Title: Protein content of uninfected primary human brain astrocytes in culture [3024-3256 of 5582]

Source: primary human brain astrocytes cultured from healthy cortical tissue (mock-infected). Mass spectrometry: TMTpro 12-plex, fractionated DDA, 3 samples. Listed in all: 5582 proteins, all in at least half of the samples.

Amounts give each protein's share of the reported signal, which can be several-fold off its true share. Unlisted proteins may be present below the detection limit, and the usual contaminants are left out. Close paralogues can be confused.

rank	gene	protein	amount (ppm)
3024	MBLAC2	Acyl-coenzyme A thioesterase MBLAC2	31
3025	NCOR2	Nuclear receptor corepressor 2	31
3026	WTAP	Pre-mRNA-splicing regulator WTAP	31
3027	KIAA0319L	Dyslexia-associated protein KIAA0319-like protein	31
3028	DHX16	Pre-mRNA-splicing factor ATP-dependent RNA helicase DHX16	31
3029	RAB43	Ras-related protein Rab-43	31
3030	TRAPPC8	Trafficking protein particle complex subunit 8	31
3031	USE1	Vesicle transport protein USE1	31
3032	DIP2B	Disco-interacting protein 2 homolog B	31
3033	RBM42	RNA-binding protein 42	31
3034	THNSL1	Threonine synthase-like 1	31
3035	TMT1A	Thiol S-methyltransferase TMT1A	31
3036	ISY1	Pre-mRNA-splicing factor ISY1 homolog	31
3037	MRPS25	Small ribosomal subunit protein mS25	31
3038	FKBP15	FK506-binding protein 15	31
3039	ACACA	Acetyl-CoA carboxylase 1	31
3040	ABCF3	ATP-binding cassette sub-family F member 3	31
3041	PAFAH1B3	Platelet-activating factor acetylhydrolase IB subunit alpha1	31
3042	DNAJC25	DnaJ homolog subfamily C member 25	31
3043	ASCC2	Activating signal cointegrator 1 complex subunit 2	31
3044	ZC3H13	Zinc finger CCCH domain-containing protein 13	31
3045	SERPINB8	Serpin B8	31
3046	ADAM12	Disintegrin and metalloproteinase domain-containing protein 12	31
3047	MSH6	DNA mismatch repair protein Msh6	31
3048	AKAP8	A-kinase anchor protein 8	31
3049	AIDA	Axin interactor, dorsalization-associated protein	31
3050	PYM1	Partner of Y14 and mago	30
3051	INTS4	Integrator complex subunit 4	30
3052	GATAD2B	Transcriptional repressor p66-beta	30
3053	MPHOSPH8	M-phase phosphoprotein 8	30
3054	DNTTIP2	Deoxynucleotidyltransferase terminal-interacting protein 2	30
3055	NIT1	Deaminated glutathione amidase	30
3056	THOC3	THO complex subunit 3	30
3057	SH3BP1	SH3 domain-binding protein 1	30
3058	GOLGA7	Golgin subfamily A member 7	30
3059	LRRC40	Leucine-rich repeat-containing protein 40	30
3060	ARMT1	Damage-control phosphatase ARMT1	30
3061	CHMP2A	Charged multivesicular body protein 2a	30
3062	FBXO22	F-box only protein 22	30
3063	PTPN2	Tyrosine-protein phosphatase non-receptor type 2	30
3064	HACL1	2-hydroxyacyl-CoA lyase 1	30
3065	RBMXL1	RNA binding motif protein, X-linked-like-1	30
3066	COASY	Bifunctional coenzyme A synthase	30
3067	LYPLA1	Acyl-protein thioesterase 1	30
3068	TMF1	TATA element modulatory factor	30
3069	ACAD8	Isobutyryl-CoA dehydrogenase, mitochondrial	30
3070	SUSD2	Sushi domain-containing protein 2	30
3071	CLUH	Clustered mitochondria protein homolog	30
3072	STAU2	Double-stranded RNA-binding protein Staufen homolog 2	30
3073	NIP7	60S ribosome subunit biogenesis protein NIP7 homolog	30
3074	VPS16	Vacuolar protein sorting-associated protein 16 homolog	30
3075	VEZT	Vezatin	30
3076	DDX3Y	ATP-dependent RNA helicase DDX3Y	30
3077	CDC42EP1	Cdc42 effector protein 1	30
3078	PIK3R4	Phosphoinositide 3-kinase regulatory subunit 4	30
3079	CCDC30	Coiled-coil domain-containing protein 30	30
3080	CHD2	Chromodomain-helicase-DNA-binding protein 2	30
3081	MSI1	RNA-binding protein Musashi homolog 1	30
3082	ATAD3B	ATPase family AAA domain-containing protein 3B	30
3083	WDR46	WD repeat-containing protein 46	30
3084	PDPK1	3-phosphoinositide-dependent protein kinase 1	30
3085	UTP4	U3 small nucleolar RNA-associated protein 4 homolog	30
3086	LRATD2	Protein LRATD2	30
3087	MICAL1	[F-actin]-monooxygenase MICAL1	30
3088	TIMP1	Metalloproteinase inhibitor 1	30
3089	COX20	Cytochrome c oxidase assembly protein COX20, mitochondrial	30
3090	NEFM	Neurofilament medium polypeptide	30
3091	ABHD6	Monoacylglycerol lipase ABHD6	30
3092	GLRX5	Glutaredoxin-related protein 5, mitochondrial	29
3093	GEMIN5	Gem-associated protein 5	29
3094	THEM6	Protein THEM6	29
3095	SETD3	Actin-histidine N-methyltransferase	29
3096	LEO1	RNA polymerase-associated protein LEO1	29
3097	F11R	Junctional adhesion molecule A	29
3098	GGT7	Glutathione hydrolase 7	29
3099	SELENBP1	Methanethiol oxidase	29
3100	CUL4A	Cullin-4A	29
3101	CLEC4F	C-type lectin domain family 4 member F	29
3102	CD58	Lymphocyte function-associated antigen 3	29
3103	SUMO4	Small ubiquitin-related modifier 4	29
3104	TMEM97	Sigma intracellular receptor 2	29
3105	RUNX2	Runt-related transcription factor 2	29
3106	MAP2K4	Dual specificity mitogen-activated protein kinase kinase 4	29
3107	CEBPZ	CCAAT/enhancer-binding protein zeta	29
3108	HRAS	GTPase HRas	29
3109	PFDN1	Prefoldin subunit 1	29
3110	RFC2	Replication factor C subunit 2	29
3111	GCC1	GRIP and coiled-coil domain-containing protein 1	29
3112	CCDC93	Coiled-coil domain-containing protein 93	29
3113	STX1B	Syntaxin-1B	29
3114	IDS	Iduronate 2-sulfatase	29
3115	EIF6	Eukaryotic translation initiation factor 6	29
3116	SCAF4	SR-related and CTD-associated factor 4	29
3117	SLC44A1	Choline transporter-like protein 1	29
3118	DIDO1	Death-inducer obliterator 1	29
3119	MRPL16	Large ribosomal subunit protein uL16m	29
3120	DCPS	m7GpppX diphosphatase	29
3121	CYP1B1	Cytochrome P450 1B1	29
3122	YBX3	Y-box-binding protein 3	29
3123	DIAPH2	Protein diaphanous homolog 2	29
3124	NAA50	N-alpha-acetyltransferase 50	29
3125	EPN2	Epsin-2	29
3126	CUX1	Protein CASP	29
3127	IMP3	U3 small nucleolar ribonucleoprotein protein IMP3	29
3128	TJP2	Tight junction protein 2	29
3129	SSU72	RNA polymerase II subunit A C-terminal domain phosphatase SSU72	29
3130	UFM1	Ubiquitin-fold modifier 1	29
3131	GCSH	Glycine cleavage system H protein, mitochondrial	29
3132	RWDD1	RWD domain-containing protein 1	29
3133	LACTB2	Endoribonuclease LACTB2	29
3134	TNS3	Tensin-3	28
3135	BCKDHB	2-oxoisovalerate dehydrogenase subunit beta, mitochondrial	28
3136	TXN2	Thioredoxin, mitochondrial	28
3137	H1-1	Histone H1.1	28
3138	ARL3	ADP-ribosylation factor-like protein 3	28
3139	BAX	Apoptosis regulator BAX	28
3140	TANC1	Protein TANC1	28
3141	STARD3NL	STARD3 N-terminal-like protein	28
3142	HNRNPCL1	Heterogeneous nuclear ribonucleoprotein C-like 1	28
3143	CPPED1	Serine/threonine-protein phosphatase CPPED1	28
3144	RAB11FIP1	Rab11 family-interacting protein 1	28
3145	METTL14	N(6)-adenosine-methyltransferase non-catalytic subunit METTL14	28
3146	STAMBP	STAM-binding protein	28
3147	PPP6R3	Serine/threonine-protein phosphatase 6 regulatory subunit 3	28
3148	RFC3	Replication factor C subunit 3	28
3149	TMED1	Transmembrane emp24 domain-containing protein 1	28
3150	PRPF38A	Pre-mRNA-splicing factor 38A	28
3151	OGFOD3	2-oxoglutarate and iron-dependent oxygenase domain-containing protein 3	28
3152	CREB1	Cyclic AMP-responsive element-binding protein 1	28
3153	UBXN1	UBX domain-containing protein 1	28
3154	TOMM22	Mitochondrial import receptor subunit TOM22 homolog	28
3155	NSA2	Ribosome biogenesis protein NSA2 homolog	28
3156	SV2A	Synaptic vesicle glycoprotein 2A	28
3157	BRD2	Bromodomain-containing protein 2	28
3158	JAM3	Junctional adhesion molecule C	28
3159	SCO2	Protein SCO2 homolog, mitochondrial	28
3160	RCC1L	RCC1-like G exchanging factor-like protein	28
3161	ACTR10	Actin-related protein 10	28
3162	FBLN2	Fibulin-2	28
3163	POLR2G	DNA-directed RNA polymerase II subunit RPB7	28
3164	CCDC178	Coiled-coil domain-containing protein 178	28
3165	COG7	Conserved oligomeric Golgi complex subunit 7	28
3166	MRPL57	Large ribosomal subunit protein mL63	28
3167	LOXL1	Lysyl oxidase homolog 1	28
3168	SIRPA	Tyrosine-protein phosphatase non-receptor type substrate 1	27
3169	TRIM4	E3 ubiquitin-protein ligase TRIM4	27
3170	WASH2P	WAS protein family homolog 2	27
3171	CARHSP1	Calcium-regulated heat-stable protein 1	27
3172	CLIP2	CAP-Gly domain-containing linker protein 2	27
3173	PSPH	Phosphoserine phosphatase	27
3174	TMEM237	Transmembrane protein 237	27
3175	DENR	Density-regulated protein	27
3176	CAPN5	Calpain-5	27
3177	DECR2	Peroxisomal 2,4-dienoyl-CoA reductase [(3E)-enoyl-CoA-producing]	27
3178	SUMF1	Formylglycine-generating enzyme	27
3179	SBF1	Myotubularin-related protein 5	27
3180	GGPS1	Geranylgeranyl pyrophosphate synthase	27
3181	ATPAF1	ATP synthase mitochondrial F1 complex assembly factor 1	27
3182	EXOG	Nuclease EXOG, mitochondrial	27
3183	EXOSC8	Exosome complex component RRP43	27
3184	RHBDD2	Rhomboid domain-containing protein 2	27
3185	GNAI1	Guanine nucleotide-binding protein G(i) subunit alpha-1	27
3186	SEPTIN10	Septin-10	27
3187	GIT2	ARF GTPase-activating protein GIT2	27
3188	CHMP2B	Charged multivesicular body protein 2b	27
3189	GOLM1	Golgi membrane protein 1	27
3190	RBM6	RNA-binding protein 6	27
3191	PAK1IP1	p21-activated protein kinase-interacting protein 1	27
3192	PWP2	Periodic tryptophan protein 2 homolog	27
3193	PRPF38B	Pre-mRNA-splicing factor 38B	27
3194	PCID2	PCI domain-containing protein 2	27
3195	AAK1	AP2-associated protein kinase 1	27
3196	ETV6	Transcription factor ETV6	27
3197	DERL1	Derlin-1	27
3198	UTP11	Probable U3 small nucleolar RNA-associated protein 11	27
3199	PCBD1	Pterin-4-alpha-carbinolamine dehydratase	27
3200	RAP2B	Ras-related protein Rap-2b	27
3201	NUDCD3	NudC domain-containing protein 3	27
3202	TIMM23	Mitochondrial import inner membrane translocase subunit Tim23	27
3203	CNOT3	CCR4-NOT transcription complex subunit 3	27
3204	QPRT	Nicotinate-nucleotide pyrophosphorylase [carboxylating]	27
3205	PALS1	Protein PALS1	27
3206	IGSF8	Immunoglobulin superfamily member 8	27
3207	VAMP5	Vesicle-associated membrane protein 5	27
3208	BTAF1	TATA-binding protein-associated factor 172	27
3209	SLC35E1	Solute carrier family 35 member E1	27
3210	TMEM65	Transmembrane protein 65	27
3211	DYNLT1	Dynein light chain Tctex-type 1	27
3212	AGTRAP	Type-1 angiotensin II receptor-associated protein	27
3213	ADAMTSL4	ADAMTS-like protein 4	27
3214	FHL3	Four and a half LIM domains protein 3	27
3215	YTHDF3	YTH domain-containing family protein 3	26
3216	DTNA	Dystrobrevin alpha	26
3217	POLR2H	DNA-directed RNA polymerases I, II, and III subunit RPABC3	26
3218	PIP4K2C	Phosphatidylinositol 5-phosphate 4-kinase type-2 gamma	26
3219	SELENOH	Selenoprotein H	26
3220	NELFE	Negative elongation factor E	26
3221	BIN1	Myc box-dependent-interacting protein 1	26
3222	SEPHS1	Selenide, water dikinase 1	26
3223	PAXBP1	PAX3- and PAX7-binding protein 1	26
3224	TMEM41B	Transmembrane protein 41B	26
3225	IRF2BP2	Interferon regulatory factor 2-binding protein 2	26
3226	RPL36AL	Ribosomal protein eL42-like	26
3227	CNOT10	CCR4-NOT transcription complex subunit 10	26
3228	EIF4E2	Eukaryotic translation initiation factor 4E type 2	26
3229	HERC4	Probable E3 ubiquitin-protein ligase HERC4	26
3230	CADM4	Cell adhesion molecule 4	26
3231	CDKN2AIP	CDKN2A-interacting protein	26
3232	AHCTF1	Protein ELYS	26
3233	PPP2R5D	Serine/threonine-protein phosphatase 2A 56 kDa regulatory subunit delta isoform	26
3234	CLDN11	Claudin-11	26
3235	AP3S1	AP-3 complex subunit sigma-1	26
3236	SUPT4H1	Transcription elongation factor SPT4	26
3237	HMGA2	High mobility group protein HMGI-C	26
3238	GALE	UDP-glucose 4-epimerase	26
3239	TIGAR	Fructose-2,6-bisphosphatase TIGAR	26
3240	MEAK7	MTOR-associated protein MEAK7	26
3241	SLC20A2	Sodium-dependent phosphate transporter 2	26
3242	ITPRID2	Protein ITPRID2	26
3243	MPC2	Mitochondrial pyruvate carrier 2	26
3244	ASNS	Asparagine synthetase [glutamine-hydrolyzing]	26
3245	BNIP1	Vesicle transport protein SEC20	26
3246	HMOX1	Heme oxygenase 1	26
3247	FAM114A2	Protein FAM114A2	26
3248	LRRFIP2	Leucine-rich repeat flightless-interacting protein 2	26
3249	GPD1L	Glycerol-3-phosphate dehydrogenase 1-like protein	26
3250	CES2	Cocaine esterase	26
3251	LSM14A	Protein LSM14 homolog A	26
3252	PEX3	Peroxisomal biogenesis factor 3	26
3253	SIPA1L1	Signal-induced proliferation-associated 1-like protein 1	26
3254	CMTR1	Cap-specific mRNA (nucleoside-2'-O-)-methyltransferase 1	26
3255	HYCC1	Hyccin	26
3256	NSUN4	5-cytosine rRNA methyltransferase NSUN4	26